## Sugars and small organic acids in EDTA plasma from healthy children and adolescents (negative-mode HILIC LC-MS)

EDTA plasma from fasting children and adolescents without autoimmune or organic gastrointestinal disease, used as controls in a juvenile idiopathic arthritis study, was profiled by hydrophilic interaction chromatography coupled to negative-mode tandem mass spectrometry. This method retains very polar anions and neutral sugars that run poorly on reversed-phase columns.

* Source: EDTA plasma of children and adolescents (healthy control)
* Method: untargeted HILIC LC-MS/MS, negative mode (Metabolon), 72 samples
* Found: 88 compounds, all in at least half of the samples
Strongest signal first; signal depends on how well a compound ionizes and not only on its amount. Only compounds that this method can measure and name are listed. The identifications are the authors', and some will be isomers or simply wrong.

1. Glucose
2. Lactic acid
3. Gluconic acid
4. 2-Hydroxybutyric acid or 2-Hydroxyisobutyric acid
5. Threonic acid
6. Erythronic acid (tentative)
7. 2-Hydroxyisovaleric acid
8. Pyruvic acid
9. 3-Hydroxybutyric acid
10. Glyceric acid
11. 2-Oxoglutaric acid
12. 2,3-Dihydroxybutyric acid
13. Mannonic acid (tentative)
14. Succinic acid; found in 71 of 72
15. 2,6-Dihydroxybenzoic acid
16. 3-Hydroxyisobutyric acid; found in 60 of 72
17. Fructose
18. Lyxonic acid
19. Ethylmalonic acid
20. Mannose
21. N-Acetylalanine
22. N-Acetylserine
23. Ribonic acid
24. Arabonic acid or Xylonic acid
25. 2-Oxobutyric acid
26. Allantoin
27. myo-Inositol
28. alpha-Ketoglutaramate (tentative)
29. Methylmalonic acid; found in 70 of 72
30. 3-Hydroxy-3-methylglutaric acid
31. 3,4-Dihydroxybutyric acid
32. Cystine
33. Xanthine
34. 4-Pyridoxic acid
35. Ascorbic acid 2-sulfate
36. Ascorbic acid 3-sulfate (tentative)
37. 3-Hydroxyhexanoic acid
38. 4-Hydroxy-2-oxoglutaric acid
39. Salicylic acid
40. Fumaric acid
41. Gulonic acid (tentative); found in 37 of 72
42. Maleic acid
43. Erythritol
44. Mannitol or Sorbitol
45. 2-Oxooctanoic acid
46. Cholesterol sulfate
47. Glucuronic acid; found in 70 of 72
48. N-Acetylmethionine
49. Orotic acid
50. Perfluorooctanesulfonic acid
51. S-Methylcysteine
52. Citraconic acid or Glutaconic acid
53. Arabitol or Xylitol
54. Azelaic acid
55. Phenylpyruvic acid; found in 69 of 72
56. Decadienedioic acid (tentative); found in 62 of 72
57. 2-Hydroxyphenylacetic acid; found in 61 of 72
58. 3-Methylglutaconic acid; found in 71 of 72
59. N-delta-Acetylornithine
60. Pentonic acid (tentative); found in 57 of 72
61. 2-Hydroxy-4-(methylthio)butanoic acid
62. 2,3-Dihydroxyisovaleric acid; found in 68 of 72
63. Glutaric acid; found in 69 of 72
64. Perfluorohexanesulfonic acid
65. PI 16:0/20:4 (tentative)
66. N-Acetylvaline; found in 71 of 72
67. N-Acetylglutamic acid
68. Quinic acid; found in 52 of 72
69. Methylsuccinic acid; found in 68 of 72
70. Perfluorooctanoic acid; found in 71 of 72
71. Adipic acid; found in 61 of 72
72. N-Formylanthranilic acid; found in 71 of 72
73. Sebacic acid; found in 70 of 72
74. FA 7:1;DC (tentative); found in 55 of 72
75. 2-Isopropylmalic acid; found in 49 of 72
76. Dihydroorotic acid; found in 69 of 72
77. Arabinose; found in 48 of 72
78. Suberic acid; found in 63 of 72
79. Xylose; found in 45 of 72
80. N-Acetyltaurine; found in 64 of 72
81. 1-Methyluric acid; found in 67 of 72
82. Orotidine; found in 63 of 72
83. 5-Acetylamino-6-amino-3-methyluracil; found in 36 of 72
84. N-Acetylglutamine
85. Uracil; found in 57 of 72
86. Ribitol; found in 71 of 72
87. Hypotaurine; found in 70 of 72
88. Hydantoin-5-propionic acid; found in 59 of 72

Glucose and lactate lead the list, followed by gluconate and small hydroxy acids such as 2-hydroxybutyrate or 2-hydroxyisobutyrate, threonate and erythronate, along with central carbon intermediates like pyruvate, 2-oxoglutarate and succinate. Persistent environmental chemicals, perfluorooctanesulfonic, perfluorohexanesulfonic and perfluorooctanoic acids, are also detected and reflect exposure, not metabolism.